## Xenopus laevis orc2 Origin recognition complex subunit 2

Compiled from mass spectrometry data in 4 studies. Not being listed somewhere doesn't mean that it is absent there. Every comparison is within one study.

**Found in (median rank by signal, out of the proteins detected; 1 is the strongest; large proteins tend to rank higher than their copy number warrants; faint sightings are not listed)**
• oocytes | #2900 of 5100 (1 study)

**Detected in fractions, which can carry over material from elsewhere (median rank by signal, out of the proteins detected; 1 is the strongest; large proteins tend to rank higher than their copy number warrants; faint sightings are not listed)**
• egg extract, chromatin | #48 of 1100 (2 studies, 39 to 58)

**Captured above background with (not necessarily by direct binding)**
• DNA beads vs control — DNA-bead pull-downs from Xenopus laevis egg extract — 10x (n=4)